# LOC100777153 ((S)-2-hydroxy-acid oxidase), Glycine max

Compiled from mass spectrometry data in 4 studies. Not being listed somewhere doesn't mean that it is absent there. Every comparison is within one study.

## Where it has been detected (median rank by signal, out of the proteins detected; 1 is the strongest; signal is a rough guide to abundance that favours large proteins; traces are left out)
• leaf (Glycine max with Tetranychus urticae) — #48 of 840 (1 study)
• leaf — #90 of 1900 (3 studies, 16 to 110)
• root — #2900 of 5500 (1 study)